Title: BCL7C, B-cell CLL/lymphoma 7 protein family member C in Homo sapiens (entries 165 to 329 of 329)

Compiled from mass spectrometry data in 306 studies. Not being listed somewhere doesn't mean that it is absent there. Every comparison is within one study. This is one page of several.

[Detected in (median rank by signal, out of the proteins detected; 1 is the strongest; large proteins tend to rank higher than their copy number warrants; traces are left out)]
- lung  rank 5600 of 9800 (2 studies, 5100 to 6000)
- 1321N1 cells  rank 5900 of 11000 (1 study)
- trophectoderm-like cells  rank 5200 of 8600 (1 study)
- bone marrow mesenchymal stem cells  rank 4800 of 7100 (1 study)
- IMR-90 cells  rank 4900 of 7500 (1 study)
- A2780 cells  rank 4900 of 7600 (2 studies, 4700 to 5200)
- A549 cells (Homo sapiens with Influenza A virus)  rank 5400 of 8800 (2 studies, 4900 to 5800)
- ARPE-19 cells  rank 5200 of 8300 (1 study)
- HaCaT cells  rank 5400 of 9000 (2 studies, 5100 to 5800)
- pancreatic neuroendocrine neoplasm  rank 4900 of 7000 (1 study)
- osteosarcoma cells  rank 4900 of 7100 (1 study)
- Flp-In 293 cells  rank 5100 of 7700 (1 study)
- OV81.2 cells  rank 4900 of 7200 (1 study)
- valve interstitial cells  rank 5100 of 7600 (1 study)
- lymphoma cell lines  rank 5600 of 9100 (1 study)
- BT-20 cells  rank 5400 of 8100 (1 study)
- HT-1080 cells  rank 5400 of 8200 (1 study)
- iPSC-derived astrocytes (Homo sapiens with JC polyomavirus)  rank 5200 of 7600 (1 study)
- cholangiocytes  rank 5200 of 7500 (1 study)
- Merkel cell carcinoma xenograft tumor (Homo sapiens with Mus musculus)  rank 6200 of 11000 (1 study)
- LS180 cells  rank 6300 of 11000 (1 study)
- OCI-Ly1 cells  rank 5400 of 7900 (1 study)
- PANC-1 cells  rank 5900 of 8600 (1 study)
- NCI-H660 cells  rank 6300 of 9500 (1 study)

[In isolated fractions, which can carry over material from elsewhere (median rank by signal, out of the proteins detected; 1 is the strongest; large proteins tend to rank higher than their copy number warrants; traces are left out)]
- HEK293 cells, chromatin  rank 610 of 4500 (1 study)
- HEK293F cells, nucleus  rank 890 of 5100 (1 study)
- foreskin fibroblasts, nucleus  rank 930 of 4500 (1 study)

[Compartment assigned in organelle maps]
- nucleus  NCI-H2009 cells, HEK293 cells, iNeurons
- chromatin  U2OS cells

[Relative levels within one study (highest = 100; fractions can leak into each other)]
- HCC70 cells 100, HCC1569 cells 81, MCF7 cells 73, HCC1954 cells 70, down to HCC1187 cells 47
- RPMI-7951 cells 100, A375 cells 91, SK-MEL-1 cells 46, G-361 cells 36, down to SK-MEL-3 cells 17
- KYSE-270 cells 100, SU.86.86 cells 61, TT cells 58, COR-L24 cells 14
- SNU-182 cells 100, HepG2 cells 93, SNU-387 cells 80, Huh7 cells 63, down to PLC/PRF/5 cells 10
- SNU-182 cells 100, HepG2 cells 93, SNU-387 cells 79, Huh7 cells 64, down to PLC/PRF/5 cells 10
- fractions of neural stem cells: nucleus 100, whole 22, cytosol 7

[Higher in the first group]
- human A431 epidermoid carcinoma cells | gefitinib (48 h) vs untreated, both with BCL6 siRNA | 1.3× (n=3)
- brain microvessels isolated from post-mortem human cortex | development group (neonates and infants) vs children and adults | 1.5× (n=10)
- embryoid bodies differentiated from human hi12 iPSCs vs human hi12 induced pluripotent stem cells | embryoid bodies vs iPSCs | 1.3× (n=3)
- embryoid bodies differentiated from human H9 embryonic stem cells vs human H9 embryonic stem cells | embryoid body differentiation vs undifferentiated stem cells | 1.6× (n=3)
- embryoid bodies differentiated from human HS980 embryonic stem cells vs human HS980 embryonic stem cells | embryoid body differentiation vs undifferentiated stem cells | 1.4× (n=3)
- human HEK293T cells | cysteine-free vs cysteine-containing medium, non-targeting siRNA | 1.5× (n=3)
- H9 human embryonic stem cells differentiating into induced neurons by NGN2 induction | day 2 vs day 0 of neuronal differentiation | 1.4× (n=2)
- H9 human embryonic stem cells differentiating into induced neurons by NGN2 induction | day 4 vs day 0 of neuronal differentiation | 1.7× (n=2)
- H9 human embryonic stem cells differentiating into induced neurons by NGN2 induction | day 6 vs day 0 of neuronal differentiation | 2.1× (n=2)
- H9 human embryonic stem cells differentiating into induced neurons by NGN2 induction | day 8 vs day 0 of neuronal differentiation | 1.8× (n=2); this study has 2 more such comparisons
- human induced pluripotent stem cells 201B7 vs human dermal fibroblasts HDF1388 in culture | iPSC 201B7 vs parental dermal fibroblasts | 3.1× (n=3)
- human Ff-I01 iPSCs differentiated into hepatocyte-like cells in 2D culture | day 4 of differentiation vs day 0 iPSCs | 1.8× (n=2)
- human Ff-I01 iPSCs differentiated into hepatocyte-like cells in 2D culture | day 7 of differentiation vs day 0 iPSCs | 2.6× (n=3)
- human Ff-I01 iPSCs differentiated into hepatocyte-like cells in 2D culture | day 9 of differentiation vs day 0 iPSCs | 2.2× (n=3)
- human Ff-I01 iPSCs differentiated into hepatocyte-like cells in 2D culture | day 11 of differentiation vs day 0 iPSCs | 2.1× (n=3)
- human Ff-I01 iPSCs differentiated into hepatocyte-like cells in 2D culture | day 13 of differentiation vs day 0 iPSCs | 1.4× (n=3)
- human PaTu-8988T pancreatic cancer cells | 500 nM brequinar (24 h) vs DMSO | 1.3× (n=3)
- human PaTu-8988T pancreatic cancer cells | 5 uM brequinar (24 h) vs DMSO | 1.9× (n=3)
- human pluripotent stem cells differentiating into cerebral organoids | 4 days vs 0 min of differentiation | 1.8× (n=4)
- human pluripotent stem cells differentiating into cerebral organoids | 8 days vs 0 min of differentiation | 1.6× (n=4)
- human naive pluripotent stem cells differentiated in 2D culture toward trophectoderm | 2% DMSO vs N2B27 medium without DMSO | 1.7×

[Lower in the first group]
- adrenal gland tissue from children | adrenocortical tumour vs normal adrenal tissue | 1.7× (n=32)
- human ASC/TERT1 adipose-derived mesenchymal stem cells carrying an empty vector | osteogenic induction for 14 days vs growth medium (day 0), mock control cells | 1.8× (n=3)
- primary B cells isolated from human peripheral blood and cultured | EBV infection (2 days) vs uninfected | 1.8× (n=3)
- primary B cells isolated from human peripheral blood and cultured | EBV infection (4 days) vs uninfected | 2.3× (n=3)
- primary B cells isolated from human peripheral blood and cultured | EBV infection (7 days) vs uninfected | 2.2× (n=3)
- primary B cells isolated from human peripheral blood and cultured | EBV infection (14 days) vs uninfected | 2.4× (n=3)
- primary B cells isolated from human peripheral blood and cultured | EBV infection (28 days) vs uninfected | 2× (n=3)
- human Calu-3 lung adenocarcinoma cells | ancestral SARS-CoV-2 (7 days) vs UV-inactivated ancestral virus | 1.6× (n=3)
- human Calu-3 lung adenocarcinoma cells | ancestral SARS-CoV-2 (7 days) vs not infected | 1.8× (n=3)
- human Calu-3 lung adenocarcinoma cells | alpha variant SARS-CoV-2 (7 days) vs not infected | 1.5× (n=3)
- human HCC827 lung adenocarcinoma cells | gefitinib-resistant HCC827/GR vs parental HCC827 | 1.8× (n=3)
- human HCT116 cells with auxin-inducible degron-tagged UPF1 | auxin-induced UPF1 depletion (24 h) vs DMSO | 1.5× (n=4)
- human HEK293 wild-type cells | hypoxia (1% O2, 1 week) vs normoxia (21% O2) | 1.5× (n=3)
- human HEK293T cells | MG132 vs DMSO in cysteine-free medium | 1.6× (n=4)
- human HMC3 microglial cells | Torin2 (24 h) vs DMSO | 2.1× (n=3)
- NP-40-soluble fraction of human IMR90 lung fibroblasts | replicative senescent vs proliferative, both ATP-supplemented | 1.7× (n=4)
- human iPSC-derived cells carrying doxycycline-inducible NGN2, cultured feeder-free | day 7 of neuronal induction vs undifferentiated iPSCs | 1.9× (n=3)
- human iPSC-derived cells carrying doxycycline-inducible NGN2, cultured feeder-free | day 14 of neuronal induction vs undifferentiated iPSCs | 1.9× (n=3)
- laser-microdissected inner epidermis (excluding stratum corneum) of human skin biopsies | lesional psoriasis skin vs healthy control skin | 4.6× (n=8)
- human iPSC-derived cardiomyocytes | day 60 vs day 5 of maturation, wild type | quantified only in WT day 5 (n=3)
- human iPSC-derived cardiomyocytes | day 60 vs day 5 of maturation, cTnC D65A mutant | quantified only in D65A day 5 (n=3)
- human induced pluripotent stem cells differentiated into keratinocytes in culture | passage 0 vs day 17 of differentiation | 2.6× (n=5)
- human KOLF2.1J iPSCs differentiated into neurons in culture | day 3 of neuronal differentiation vs undifferentiated iPSCs | 1.5× (n=5)
- human KOLF2.1J iPSCs differentiated into neurons in culture | day 7 of neuronal differentiation vs undifferentiated iPSCs | 1.5× (n=5)
- human KOLF2.1J iPSCs differentiated into neurons in culture | day 10 of neuronal differentiation vs undifferentiated iPSCs | 1.7× (n=5)
- human KOLF2.1J iPSCs differentiated into neurons in culture | day 14 of neuronal differentiation vs undifferentiated iPSCs | 2× (n=5)
- human KOLF2.1J iPSCs differentiated into neurons in culture | day 21 of neuronal differentiation vs undifferentiated iPSCs | 3× (n=5)
- human iPSC-derived (KOLF2.1J) neurons differentiated for 21 days | H1N1 (MOI 5, 48 h) vs mock infection | quantified only in mock 48 h (n=3)
- human Ff-I01 iPSCs differentiated into hepatocyte-like cells in 2D culture | day 21 of differentiation vs day 0 iPSCs | 1.4× (n=3)
- human K562 chronic myeloid leukemia cells and their imatinib-resistant derivative ImR | imatinib-resistant ImR vs parental K562, both drug-free | 1.8× (n=4)
- human MCF7 breast cancer cells | STARD7 shRNA knockdown vs control shRNA | 1.9× (n=3)
- human MDA-MB-231 breast cancer cells | palbociclib (7 days) vs DMSO, in serum-containing medium | 1.7× (n=2)
- human MDA-MB-231 breast cancer cells | palbociclib (7 days) vs DMSO, serum-free medium for the last 24 h | 1.7× (n=3)
- human MHH-ES-1 Ewing sarcoma cells with doxycycline-inducible EWSR1-FLI1 shRNA | doxycycline-induced EWSR1-FLI1 knockdown vs untreated | 1.6× (n=3)
- human pancreatic ductal adenocarcinoma cells | sotorasib (5 days) vs DMSO | 1.6× (n=3)
- human pancreatic ductal adenocarcinoma cells | JWJ-01-306 (5 days) vs DMSO | 2× (n=3)
- human PaTu-8902 pancreatic cancer cells | 5 uM brequinar (7 days) vs DMSO | 1.8× (n=3)
- human RPE1 cells arrested in G1 with palbociclib | palbociclib alone (enlarged) vs palbociclib plus Torin1 for 6 days | 1.6× (n=3)
- human SK-N-BE2 neuroblastoma cells expressing Cas9 | MPP8 knockout vs non-targeting control | 1.6× (n=3)
- human WI-38 fibroblast cells | aging vs control | 2×

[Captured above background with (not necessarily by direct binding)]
- BioID streptavidin pull-downs of BirA*-GR from human Flp-In T-REx 293 cells vs streptavidin pull-downs of BirA* control from human Flp-In T-REx 293 cells | BirA*-GR pull-down vs BirA* alone, both with dexamethasone | 7× (n=2)
- streptavidin BioID pull-downs from human HEK293 T-REx Flp-In cells | METTL3-BirA* (C-terminal) pull-down vs BirA* alone | 2.6× (n=4)
- streptavidin BioID pull-downs from human HEK293 T-REx Flp-In cells | METTL3-BirA* (C-terminal) pull-down vs NLS-BirA* | 2.1× (n=4)
- pull-downs from the nuclear fraction of DSP-crosslinked human HEK293-F cells | anti-CCT3 IP vs mock IgG IP, nuclear fraction | quantified only in nucleus CCT3 (n=4)
- streptavidin pull-downs from human HEK293T cells expressing miniTurbo | G4PID pull-down vs miniTurbo alone | 8.1× (n=3)
- nuclear extracts of human embryonic stem cell-derived retinal pigmented epithelium (hES-RPE) cells | BRG1 immunoprecipitation vs IgG control | quantified only in BRG1 IP (n=3)
- anti-FLAG pull-downs from human MCF10A cells | ARID1A bait pull-down vs no-bait control, both etoposide-treated | quantified only in ARID1A (n=3)
- anti-FLAG pull-downs from human MCF7 cells | SMARCB1 bait pull-down vs no-bait control, both etoposide-treated | quantified only in SMARCB1 (n=3)
- neutravidin pull-downs of biotinylated proteins from human NB4 cells expressing BirA ligase | C/EBPα p42-BirA vs BirA alone | 4.1× (n=8)
- co-immunoprecipitations from nuclear fractions of human NCI-H660 cells | anti-BAF155 pull-down vs rabbit IgG control | quantified only in BAF155 H660 (n=3)
- anti-IgG pull-downs from human NL20 bronchial epithelial cells | SMARCA4 (BRG1) pull-down vs IgG control | quantified only in SMARCA4 IP (n=2)

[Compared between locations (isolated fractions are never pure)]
- Homo sapiens CD4+ T cells | nucleus vs cytosol, resting cells | 1.9× higher (n=3)
- Homo sapiens foreskin fibroblasts | nuclear vs cytoplasmic fraction, mock-infected | quantified only in Nucleus mock (n=3)
- Homo sapiens HEK293F cells | nuclear fraction vs cytoplasmic fraction | 11× higher (n=4)
- Homo sapiens | HepG2 cells vs PH5CH hepatocytes | 1.6× higher (n=3)
- Homo sapiens | KURAMOCHI vs NIHOVCAR3 cells | quantified only in KURAMOCHI (n=6)
- Homo sapiens | KURAMOCHI vs CAOV3 cells | 2.3× higher (n=6)
- human neural stem cells | nucleus vs whole cell input | 4.5× higher (n=4)
- human neural stem cells | nucleus vs cytosol | 14× higher (n=4)
- Homo sapiens | hSYN1::dTomato+ neurons vs SOX2::EGFP+ progenitors at day 90 | 1.7× lower (n=3)
- Homo sapiens | skull vs vertebra | 1.5× higher (n=15)

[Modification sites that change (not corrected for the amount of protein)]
- S100 phosphorylation (Q8WUZ0): human OVCAR5 ovarian cancer cells | cisplatin for 24 h vs untreated, V5 control cells | 1.9× higher (n=4)
- S114 phosphorylation (Q8WUZ0): human 5637 bladder cancer cells | hypoxia and glucose deprivation vs normoxia and glucose-replete | 2.3× lower (n=3)
- S114 phosphorylation (Q8WUZ0): human A549-ACE2 cells | SARS-CoV-2 infection (24 h) vs mock | 5.2× lower (n=3)
- S114 phosphorylation (Q8WUZ0): mononuclear cells from acute myeloid leukemia patient blood, snap-frozen | overnight delay vs direct processing, both snap-frozen | 2.4× lower (n=2)
- S114 phosphorylation (Q8WUZ0): human retinal pigment epithelial cells | USP7 inhibitor (2 h) vs untreated | 1.3× lower (n=3)
- S114 phosphorylation (Q8WUZ0): human retinal pigment epithelial cells | okadaic acid vs untreated | 1.4× lower (n=3)
- S114 and/or S126 phosphorylation (Q8WUZ0): differentiated human SGBS adipocytes at day 12 | 2 µM rosiglitazone vs solvent control | 2.6× lower (n=4)
- S122 phosphorylation (Q8WUZ0): human 59M ovarian cancer cells | CT45 siRNA vs control siRNA, untreated | 2.5× higher (n=4)
- S122 phosphorylation (Q8WUZ0): human 59M ovarian cancer cells | CT45 siRNA vs control siRNA, carboplatin | 2.4× higher (n=4)
- S122 phosphorylation (Q8WUZ0): human pancreatic ductal adenocarcinoma cells | copanlisib (24 h) vs vehicle control (24 h) | 1.9× higher (n=3)
- S122 phosphorylation (Q8WUZ0): human pancreatic ductal adenocarcinoma cells | copanlisib plus subasumstat (24 h) vs vehicle control (24 h) | 1.9× higher (n=3)
- S122 phosphorylation (Q8WUZ0): human retinal pigment epithelial cells | USP7 inhibitor (2 h) vs untreated | 1.3× lower (n=3)
- S122 phosphorylation (Q8WUZ0): human retinal pigment epithelial cells | USP7 inhibitor (4 h) vs untreated | 1.7× lower (n=2)
- S122 phosphorylation (Q8WUZ0): human retinal pigment epithelial cells | okadaic acid vs untreated | 1.7× lower (n=3)
- S122 phosphorylation (Q8WUZ0): orthotopic xenograft tumours of human HPAF-II pancreatic cancer cells in NSG mice | ETC-159 (56 h) vs vehicle | 3× higher (n=5)
- S126 phosphorylation (Q8WUZ0): human 5637 bladder cancer cells | hypoxia and glucose deprivation vs normoxia and glucose-replete | 3.2× lower (n=3)
- S126 phosphorylation (Q8WUZ0): human A549 cells | HBSS starvation (1 h) vs fed DMEM | 6.2× lower (n=6)
- S126 phosphorylation (Q8WUZ0): human cardiac myocytes (HCM) in culture | 10% serum (10 min) vs untreated | 1.5× higher (n=4)
- S126 phosphorylation (Q8WUZ0): human NCI-H358 lung cancer cells | MRTX1257 (24 h) vs DMSO | 2.1× lower (n=4)
- S126 phosphorylation (Q8WUZ0): human Jurkat T cells | activation for 18 h vs unstimulated | 2.8× higher (n=3)
- S126 phosphorylation (Q8WUZ0): human retinal pigment epithelial cells | USP7 inhibitor (4 h) vs untreated | 1.3× lower (n=2)
- S126 phosphorylation (Q8WUZ0): human retinal pigment epithelial cells | okadaic acid vs untreated | 1.4× lower (n=3)
- S126 phosphorylation (Q8WUZ0): human RPE1 epithelial cells | DYRK1B-SFB overexpression (doxycycline, 36 h) vs DYRK1B control line | 1.7× lower (n=2)
- S126 phosphorylation (Q8WUZ0): human RPE-1 retinal pigment epithelial cells | DYRK1A(WT)-SFB overexpression vs parental | 1.4× higher (n=4)
- S126 phosphorylation (Q8WUZ0): human RPE-1 retinal pigment epithelial cells | kinase-dead DYRK1A(K188R)-SFB vs wild-type DYRK1A-SFB overexpression | 1.4× lower (n=4)
- S126 phosphorylation (Q8WUZ0): human SW-480 colorectal adenocarcinoma cells | LB-100 (4 µM, 12 h) vs untreated | 1.8× lower (n=4)
- S126 phosphorylation (Q8WUZ0): human SW837 colorectal cancer cells | MRTX1257 (24 h) vs DMSO | 1.5× lower (n=4)
- S156 phosphorylation (Q8WUZ0): human BT-474 cells | 10% serum (10 min) vs untreated | 2× higher (n=4)
- S156 phosphorylation (Q8WUZ0): human skin-derived mast cells cultured from skin | SCF (8 min) vs untreated | 2.7× higher (n=3)
- S156 phosphorylation (Q8WUZ0): human skin-derived mast cells cultured from skin | SCF (30 min) vs untreated | 4.7× higher (n=3)
- S156 phosphorylation (Q8WUZ0): human skin-derived mast cells cultured from foreskin tissue | SCF (8 min) vs untreated | 2.7× higher (n=3)
- S156 phosphorylation (Q8WUZ0): human skin-derived mast cells cultured from foreskin tissue | SCF (30 min) vs untreated | 4.7× higher (n=3)
- S97 phosphorylation (Q8WUZ0): human HaCaT cells | 10% serum (10 min) vs untreated | 2.4× higher (n=4)
- S97 phosphorylation (Q8WUZ0): human HCT116 cells | Salmonella infection for 2 h vs 30 min | 1.6× higher (n=3)
- S97 phosphorylation (Q8WUZ0): human MIA PaCa-2 cells | 10% serum (10 min) vs untreated | 1.9× higher (n=4)
- S97 phosphorylation (Q8WUZ0): human ML-1 cells | 10% serum (10 min) vs untreated | 3.3× higher (n=4)
- S97 phosphorylation (Q8WUZ0): human pluripotent stem cells differentiating into cerebral organoids | 4 days vs 0 min of differentiation | 1.7× higher (n=4)
- S97 phosphorylation (Q8WUZ0): human pluripotent stem cells differentiating into cerebral organoids | 8 days vs 0 min of differentiation | 2× higher (n=4)
- S97 phosphorylation (Q8WUZ0): human U2OS osteosarcoma cells | ionizing irradiation vs untreated, RNA-Bee lysis | 2.4× lower (n=3)
- S97 and/or S100 phosphorylation (Q8WUZ0): human pancreatic ductal adenocarcinoma cells | copanlisib plus subasumstat (24 h) vs vehicle control (24 h) | 2× higher (n=3)
- T111 and/or S122 phosphorylation (Q8WUZ0): differentiated human SGBS adipocytes at day 12 | 2 µM rosiglitazone vs solvent control | 2.6× lower (n=4)
- T118 phosphorylation (Q8WUZ0): human 59M ovarian cancer cells | CT45 siRNA vs control siRNA, untreated | 2.5× higher (n=4)
- T118 phosphorylation (Q8WUZ0): human 59M ovarian cancer cells | CT45 siRNA vs control siRNA, carboplatin | 1.8× higher (n=4)
- T118 phosphorylation (Q8WUZ0): human foreskin fibroblast HFF-1 cells | monkeypox virus infection (24 h) vs mock | 2.3× lower (n=5)
- T118 phosphorylation (Q8WUZ0): mononuclear cells from acute myeloid leukemia patient blood, snap-frozen | overnight delay vs direct processing, both snap-frozen | 3.6× lower (n=2)
- T118 phosphorylation (Q8WUZ0): human retinal pigment epithelial cells | okadaic acid vs untreated | 1.3× lower (n=3)
- T118 phosphorylation (Q8WUZ0): human U251 glioblastoma cells | 10 µM L41 (72 h) vs untreated | 1.8× higher (n=4)
- T153 phosphorylation (Q8WUZ0): human DLD-1 cells | 10% serum (10 min) vs untreated | 12× lower (n=4)